# Human neocortical neuroepithelial stem cells after 90 days of neuronal differentiation versus undifferentiated cells [1-277 of 1662]

Neuroepithelial stem (NES) cells derived from human neocortex were grown as self-renewing progenitors or differentiated in culture towards cortical neurons over several months. This comparison sets cultures at day 90 of differentiation against undifferentiated NES cells, to follow how the proteome, and especially metabolism, is rewired as progenitors mature.

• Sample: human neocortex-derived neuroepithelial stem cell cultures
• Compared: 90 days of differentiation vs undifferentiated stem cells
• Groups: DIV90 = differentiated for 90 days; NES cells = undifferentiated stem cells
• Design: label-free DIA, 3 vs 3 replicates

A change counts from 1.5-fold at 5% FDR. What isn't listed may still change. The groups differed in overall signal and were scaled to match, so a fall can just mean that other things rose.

Of 3149 proteins compared, 861 were higher and 801 lower in “DIV90” than in “NES cells”.

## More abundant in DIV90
gene name	protein	fold change	same direction in
CAPS	Calcyphosin	200×	3/3
NDRG2	Protein NDRG2	170×	3/3
MPC2	Mitochondrial pyruvate carrier 2	160×	3/3
TPPP3	Tubulin polymerization-promoting protein family member 3	130×	3/3
MAOB	Amine oxidase [flavin-containing] B	110×	3/3
GPM6A	Neuronal membrane glycoprotein M6-a	94×	3/3
CRISPLD1	Cysteine-rich secretory protein LCCL domain-containing 1	85×	3/3
GALC	Galactocerebrosidase	82×	3/3
GDPD1	Lysophospholipase D GDPD1	80×	3/3
CBR4	3-oxoacyl-[acyl-carrier-protein] reductase	75×	3/3
HKDC1	Hexokinase HKDC1	64×	3/3
MAOA	Amine oxidase [flavin-containing] A	63×	3/3
TPPP	Tubulin polymerization-promoting protein	60×	3/3
ATP1A2	Sodium/potassium-transporting ATPase subunit alpha-2	59×	3/3
NCALD	Neurocalcin-delta	54×	3/3
NADK2	NAD kinase 2, mitochondrial	54×	3/3
GFAP	Glial fibrillary acidic protein	50×	3/3
TMEM231	Transmembrane protein 231	49×	3/3
GALNS	N-acetylgalactosamine-6-sulfatase	47×	3/3
PI15	Peptidase inhibitor 15	39×	3/3
CLU	Clusterin	38×	3/3
ALDH5A1	Succinate-semialdehyde dehydrogenase, mitochondrial	37×	3/3
SNTB1	Beta-1-syntrophin	36×	3/3
TMCC1	Transmembrane and coiled-coil domains protein 1	36×	3/3
CNRIP1	CB1 cannabinoid receptor-interacting protein 1	32×	3/3
VAT1L	Synaptic vesicle membrane protein VAT-1 homolog-like	31×	3/3
BBS7	BBSome complex member BBS7	30×	3/3
NAGLU	Alpha-N-acetylglucosaminidase	28×	3/3
MATN2	Matrilin-2	27×	3/3
SPATA18	Mitochondria-eating protein	25×	3/3
NBEA	Neurobeachin	25×	3/3
HSD17B8	(3R)-3-hydroxyacyl-CoA dehydrogenase	24×	3/3
LAMP2	Lysosome-associated membrane glycoprotein 2	24×	3/3
GMPR	GMP reductase 1	23×	3/3
MAPT	Microtubule-associated protein tau	21×	3/3
CRYL1	Lambda-crystallin homolog	21×	3/3
MIPEP	Mitochondrial intermediate peptidase	20×	3/3
AGA	N(4)-(beta-N-acetylglucosaminyl)-L-asparaginase	19×	3/3
DPP7	Dipeptidyl peptidase 2	17×	3/3
AMDHD2	N-acetylglucosamine-6-phosphate deacetylase	17×	3/3
ACSS1	Acetyl-coenzyme A synthetase 2-like, mitochondrial	16×	3/3
B3GLCT	Beta-1,3-glucosyltransferase	16×	3/3
ATP1B2	Sodium/potassium-transporting ATPase subunit beta-2	16×	3/3
TAGLN3	Transgelin-3	16×	3/3
ITGA2	Integrin alpha-2	16×	3/3
ACADS	Short-chain specific acyl-CoA dehydrogenase, mitochondrial	15×	3/3
FDXR	NADPH:adrenodoxin oxidoreductase, mitochondrial	15×	3/3
ALDH9A1	4-trimethylaminobutyraldehyde dehydrogenase	15×	3/3
PTGR2	Prostaglandin reductase 2	15×	3/3
PRCP	Lysosomal Pro-X carboxypeptidase	15×	3/3
JAM2	Junctional adhesion molecule B	14×	3/3
D2HGDH	D-2-hydroxyglutarate dehydrogenase, mitochondrial	14×	3/3
PTPRA	Receptor-type tyrosine-protein phosphatase alpha	14×	3/3
CPQ	Carboxypeptidase Q	13×	3/3
DIDO1	Death-inducer obliterator 1	13×	3/3
RNASET2	Ribonuclease T2	13×	3/3
SDR39U1	Epimerase family protein SDR39U1	12×	3/3
TMEM65	Transmembrane protein 65	12×	3/3
DCLK1	Serine/threonine-protein kinase DCLK1	12×	3/3
PLXNB1	Plexin-B1	12×	3/3
HIBCH	3-hydroxyisobutyryl-CoA hydrolase, mitochondrial	12×	3/3
SIAE	Sialate O-acetylesterase	12×	3/3
BBS2	BBSome complex member BBS2	11×	3/3
EPDR1	Mammalian ependymin-related protein 1	11×	3/3
PYCR3	Pyrroline-5-carboxylate reductase 3	11×	3/3
DGLUCY	D-glutamate cyclase, mitochondrial	11×	3/3
PRKCB	Protein kinase C beta type	11×	3/3
DTNA	Dystrobrevin alpha	11×	3/3
STX2	Syntaxin-2	11×	3/3
TMEM47	Transmembrane protein 47	11×	3/3
SLC44A1	Choline transporter-like protein 1	11×	3/3
IFT122	Intraflagellar transport protein 122 homolog	11×	3/3
IFT172	Intraflagellar transport protein 172 homolog	11×	3/3
PRKCD	Protein kinase C delta type	11×	3/3
PNPO	Pyridoxine-5'-phosphate oxidase	11×	3/3
CALB1	Calbindin	11×	3/3
DMXL2	DmX-like protein 2	10×	3/3
STK33	Serine/threonine-protein kinase 33	10×	3/3
SORCS2	VPS10 domain-containing receptor SorCS2	10×	3/3
NIN	Ninein	9.9×	3/3
IFT140	Intraflagellar transport protein 140 homolog	9.9×	3/3
CYB5R1	NADH-cytochrome b5 reductase 1	9.7×	3/3
NCAM1	Neural cell adhesion molecule 1	9.5×	3/3
PPOX	Protoporphyrinogen oxidase	9.4×	3/3
ADD1	Alpha-adducin	9.3×	3/3
SGSH	N-sulphoglucosamine sulphohydrolase	9×	3/3
CROCC	Rootletin	8.9×	3/3
WDR35	WD repeat-containing protein 35	8.7×	3/3
ABHD10	Palmitoyl-protein thioesterase ABHD10, mitochondrial	8.7×	3/3
VSNL1	Visinin-like protein 1	8.7×	3/3
FARP1	FERM, ARHGEF and pleckstrin domain-containing protein 1	8.4×	3/3
NOVA2	RNA-binding protein Nova-2	8.4×	3/3
TMEM256	Transmembrane protein 256	8.4×	3/3
GRIA1	Glutamate receptor 1	8.4×	3/3
GNAO1	Guanine nucleotide-binding protein G(o) subunit alpha	8.3×	3/3
SLC35F6	Solute carrier family 35 member F6	8.3×	3/3
DPYSL5	Dihydropyrimidinase-related protein 5	8.2×	3/3
MCCC1	Methylcrotonoyl-CoA carboxylase subunit alpha, mitochondrial	8.2×	3/3
WDR54	WD repeat-containing protein 54	8.2×	3/3
RHOT1	Mitochondrial Rho GTPase 1	8.2×	3/3
DCLK2	Serine/threonine-protein kinase DCLK2	8.1×	3/3
NUBPL	Iron-sulfur cluster transfer protein NUBPL	8×	3/3
NIPSNAP2	Protein NipSnap homolog 2	7.8×	3/3
RIDA	2-iminobutanoate/2-iminopropanoate deaminase	7.8×	3/3
PSAP	Prosaposin	7.7×	3/3
PTPMT1	Phosphatidylglycerophosphatase and protein-tyrosine phosphatase 1	7.7×	3/3
DTNB	Dystrobrevin beta	7.6×	3/3
IFT88	Intraflagellar transport protein 88 homolog	7.6×	3/3
GAA	Lysosomal alpha-glucosidase	7.5×	3/3
FUCA1	Tissue alpha-L-fucosidase	7.5×	3/3
NLRX1	NLR family member X1	7.5×	3/3
ARSA	Arylsulfatase A	7.4×	3/3
HSPA2	Heat shock-related 70 kDa protein 2	7.3×	3/3
SQOR	Sulfide:quinone oxidoreductase, mitochondrial	7.3×	3/3
GM2A	Ganglioside GM2 activator	7.3×	3/3
RUFY3	Protein RUFY3	7.2×	3/3
ATP1A3	Sodium/potassium-transporting ATPase subunit alpha-3	7.2×	3/3
IDH2	Isocitrate dehydrogenase [NADP], mitochondrial	7.2×	3/3
IDH3B	Isocitrate dehydrogenase [NAD] subunit beta, mitochondrial	7.1×	3/3
NAXD	ATP-dependent (S)-NAD(P)H-hydrate dehydratase	7.1×	3/3
PLCD1	1-phosphatidylinositol 4,5-bisphosphate phosphodiesterase delta-1	7×	3/3
SYVN1	E3 ubiquitin-protein ligase synoviolin	6.9×	3/3
ACSF2	Medium-chain acyl-CoA ligase ACSF2, mitochondrial	6.9×	3/3
SOD2	Superoxide dismutase [Mn], mitochondrial	6.9×	3/3
ABAT	4-aminobutyrate aminotransferase, mitochondrial	6.8×	3/3
MPI	Mannose-6-phosphate isomerase	6.8×	3/3
CLN5	Bis(monoacylglycero)phosphate synthase CLN5	6.8×	3/3
CXADR	Coxsackievirus and adenovirus receptor	6.7×	3/3
PLPP1	Phospholipid phosphatase 1	6.7×	3/3
DPCD	Protein DPCD	6.7×	3/3
HPCAL1	Hippocalcin-like protein 1	6.6×	3/3
MACROD1	ADP-ribose glycohydrolase MACROD1	6.6×	3/3
PIP4P1	Type 1 phosphatidylinositol 4,5-bisphosphate 4-phosphatase	6.5×	3/3
AK1	Adenylate kinase isoenzyme 1	6.5×	3/3
ARL8B	ADP-ribosylation factor-like protein 8B	6.5×	3/3
AHCYL2	Adenosylhomocysteinase 3	6.5×	3/3
MAN2B2	Epididymis-specific alpha-mannosidase	6.4×	3/3
CPNE2	Copine-2	6.4×	3/3
GNPDA2	Glucosamine-6-phosphate deaminase 2	6.3×	3/3

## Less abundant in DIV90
gene name	protein name	fold change	same direction in
MCM6	DNA replication licensing factor MCM6	100×	3/3
MCAM	Cell surface glycoprotein MUC18	82×	3/3
CALD1	Caldesmon	38×	3/3
NAP1L1	Nucleosome assembly protein 1-like 1	36×	2/2
COL11A1	Collagen alpha-1(XI) chain	29×	3/3
PDLIM7	PDZ and LIM domain protein 7	28×	3/3
SMC4	Structural maintenance of chromosomes protein 4	27×	3/3
THBS1	Thrombospondin-1	25×	2/2
PPP2CA	Serine/threonine-protein phosphatase 2A catalytic subunit alpha isoform	24×	2/2
EPHB3	Ephrin type-B receptor 3	23×	3/3
COL4A1	Collagen alpha-1(IV) chain	20×	2/2
EPHA2	Ephrin type-A receptor 2	19×	3/3
MCM5	DNA replication licensing factor MCM5	18×	3/3
DPYS	Dihydropyrimidinase	17×	2/2
MCM4	DNA replication licensing factor MCM4	17×	3/3
LRRFIP1	Leucine-rich repeat flightless-interacting protein 1	17×	2/2
TPM1	Tropomyosin alpha-1 chain	16×	3/3
RRM1	Ribonucleoside-diphosphate reductase large subunit	16×	3/3
P3H4	Endoplasmic reticulum protein SC65	15×	3/3
COL14A1	Collagen alpha-1(XIV) chain	14×	3/3
CDK1	Cyclin-dependent kinase 1	14×	3/3
CCN2	CCN family member 2	14×	2/2
COL4A2	Collagen alpha-2(IV) chain	14×	2/2
LPCAT2	Lysophosphatidylcholine acyltransferase 2	14×	3/3
PFKP	ATP-dependent 6-phosphofructokinase, platelet type	14×	3/3
LAMA5	Laminin subunit alpha-5	12×	3/3
HSPB1	Heat shock protein beta-1	12×	3/3
MTARC2	Mitochondrial amidoxime reducing component 2	12×	2/2
GNE	Bifunctional UDP-N-acetylglucosamine 2-epimerase/N-acetylmannosamine kinase	12×	3/3
BCAM	Basal cell adhesion molecule	12×	3/3
ACTR1A	Alpha-centractin	12×	3/3
VLDLR	Very low-density lipoprotein receptor	12×	3/3
ZYX	Zyxin	11×	3/3
FEN1	Flap endonuclease 1	11×	3/3
FNDC3B	Fibronectin type III domain-containing protein 3B	9.8×	3/3
AKAP12	A-kinase anchor protein 12	9.7×	3/3
HNRNPAB	Heterogeneous nuclear ribonucleoprotein A/B	9.5×	3/3
H1-3	Histone H1.3	9.5×	2/2
FDFT1	Squalene synthase	9.1×	3/3
TPM4	Tropomyosin alpha-4 chain	8.9×	3/3
MCM3	DNA replication licensing factor MCM3	8.8×	3/3
LMOD1	Leiomodin-1	8.8×	2/2
SCD	Stearoyl-CoA desaturase	8.7×	3/3
TIMM13	Mitochondrial import inner membrane translocase subunit Tim13	8.5×	3/3
DNAJC9	DnaJ homolog subfamily C member 9	8.4×	3/3
CTPS1	CTP synthase 1	7.7×	3/3
MCM7	DNA replication licensing factor MCM7	7.3×	3/3
LDHA	L-lactate dehydrogenase A chain	7.3×	3/3
MYL12A	Myosin regulatory light chain 12A	7.2×	3/3
CSRP2	Cysteine and glycine-rich protein 2	7.2×	3/3
MAD2L1	Mitotic spindle assembly checkpoint protein MAD2A	7.2×	3/3
FASN	Fatty acid synthase	7.2×	3/3
DHCR24	Delta(24)-sterol reductase	7.2×	3/3
LGALS3	Galectin-3	7.1×	3/3
ACLY	ATP-citrate synthase	7.1×	3/3
GLS	Glutaminase kidney isoform, mitochondrial	7.1×	3/3
COL6A2	Collagen alpha-2(VI) chain	7.1×	3/3
PCNA	Proliferating cell nuclear antigen	7×	3/3
SERBP1	SERPINE1 mRNA-binding protein 1	7×	3/3
ADRM1	Proteasomal ubiquitin receptor ADRM1	6.9×	3/3
SH3BP4	SH3 domain-binding protein 4	6.8×	3/3
PDIA6	Protein disulfide-isomerase A6	6.8×	3/3
CDK6	Cyclin-dependent kinase 6	6.6×	3/3
RPLP2	Large ribosomal subunit protein P2	6.6×	3/3
VCL	Vinculin	6.5×	3/3
TOMM22	Mitochondrial import receptor subunit TOM22 homolog	6.4×	3/3
MYH9	Myosin-9	6.4×	3/3
OCIAD2	OCIA domain-containing protein 2	6.4×	3/3
PDCL3	Phosducin-like protein 3	6.3×	3/3
LAMB1	Laminin subunit beta-1	6.2×	3/3
P3H1	Prolyl 3-hydroxylase 1	6.2×	3/3
H1-5	Histone H1.5	6.1×	3/3
RRBP1	Ribosome-binding protein 1	6×	3/3
PUM3	Pumilio homolog 3	5.9×	3/3
CRTAP	Cartilage-associated protein	5.8×	3/3
HMGCS1	Hydroxymethylglutaryl-CoA synthase, cytoplasmic	5.8×	3/3
TRIOBP	TRIO and F-actin-binding protein	5.7×	3/3
ACTN1	Alpha-actinin-1	5.7×	3/3
CIAPIN1	Anamorsin	5.7×	3/3
MCM2	DNA replication licensing factor MCM2	5.6×	3/3
IGF2BP1	Insulin-like growth factor 2 mRNA-binding protein 1	5.5×	3/3
PALLD	Palladin	5.4×	3/3
PTBP1	Polypyrimidine tract-binding protein 1	5.4×	3/3
TBCA	Tubulin-specific chaperone A	5.3×	3/3
FDPS	Farnesyl pyrophosphate synthase	5.3×	3/3
LPP	Lipoma-preferred partner	5.3×	3/3
ITGA3	Integrin alpha-3	5.3×	3/3
UPP1	Uridine phosphorylase 1	5.2×	3/3
NUDT4	Diphosphoinositol polyphosphate phosphohydrolase 2	5.2×	3/3
MYL6	Myosin light polypeptide 6	5.1×	3/3
AHNAK	Neuroblast differentiation-associated protein AHNAK	5.1×	3/3
MVK	Mevalonate kinase	5.1×	3/3
IDI1	Isopentenyl-diphosphate Delta-isomerase 1	5.1×	3/3
DNMT1	DNA (cytosine-5)-methyltransferase 1	5×	3/3
OLFML2A	Olfactomedin-like protein 2A	5×	3/3
HMGB2	High mobility group protein B2	5×	3/3
ACACB	Acetyl-CoA carboxylase 2	4.9×	3/3
RCC2	Protein RCC2	4.9×	3/3
UAP1	UDP-N-acetylhexosamine pyrophosphorylase	4.9×	3/3
YBX1	Y-box-binding protein 1	4.8×	3/3
MYH10	Myosin-10	4.7×	3/3
NUDCD1	NudC domain-containing protein 1	4.7×	3/3
RTN4	Reticulon-4	4.7×	3/3
CDK2	Cyclin-dependent kinase 2	4.7×	3/3
STK39	STE20/SPS1-related proline-alanine-rich protein kinase	4.6×	3/3
FBXO47	F-box only protein 47	4.6×	3/3
ACAT2	Acetyl-CoA acetyltransferase, cytosolic	4.6×	3/3
EEF1E1	Eukaryotic translation elongation factor 1 epsilon-1	4.6×	3/3
TBL1XR1	F-box-like/WD repeat-containing protein TBL1XR1	4.6×	2/2
EHD4	EH domain-containing protein 4	4.6×	3/3
NASP	Nuclear autoantigenic sperm protein	4.5×	3/3
CASP6	Caspase-6	4.5×	3/3
P4HA2	Prolyl 4-hydroxylase subunit alpha-2	4.5×	3/3
DYNC2H1	Cytoplasmic dynein 2 heavy chain 1	4.5×	3/3
PHLPP1	PH domain leucine-rich repeat-containing protein phosphatase 1	4.5×	3/3
LAMB2	Laminin subunit beta-2	4.5×	3/3
IGFBP2	Insulin-like growth factor-binding protein 2	4.5×	3/3
RBM14	RNA-binding protein 14	4.5×	3/3
PMM2	Phosphomannomutase 2	4.4×	3/3
PFDN2	Prefoldin subunit 2	4.4×	3/3
S100A13	Protein S100-A13	4.3×	3/3
CAP2	Adenylyl cyclase-associated protein 2	4.3×	3/3
EEF1A2	Elongation factor 1-alpha 2	4.3×	3/3
MRTO4	mRNA turnover protein 4 homolog	4.3×	3/3
PAWR	PRKC apoptosis WT1 regulator protein	4.3×	3/3
CAP1	Adenylyl cyclase-associated protein 1	4.3×	3/3
RPS10	Small ribosomal subunit protein eS10	4.3×	3/3
FAT1	Protocadherin Fat 1	4.2×	3/3
MYO9B	Unconventional myosin-IXb	4.2×	3/3
UQCRFS1	Cytochrome b-c1 complex subunit Rieske, mitochondrial	4.2×	3/3
NUP43	Nucleoporin Nup43	4.2×	3/3
LMCD1	LIM and cysteine-rich domains protein 1	4.1×	2/2
PPP1R12A	Protein phosphatase 1 regulatory subunit 12A	4.1×	3/3
GMDS	GDP-mannose 4,6 dehydratase	4.1×	3/3
SLC1A4	Neutral amino acid transporter A	4.1×	3/3
SMS	Spermine synthase	4×	3/3
MDC1	Mediator of DNA damage checkpoint protein 1	4×	3/3
IKBIP	Inhibitor of nuclear factor kappa-B kinase-interacting protein	3.9×	3/3

Replication licensing factors (MCM4, MCM5, MCM6), CDK1 and RRM1 fall steeply, consistent with the cultures leaving the cell cycle, while the mitochondrial pyruvate carrier MPC2 rises, in line with a shift towards oxidative metabolism. Several strongly increased proteins (GFAP, NDRG2, ATP1A2, MAOB, CLU) are typical of astrocytes, so the differentiated cultures likely contain glia as well as neurons.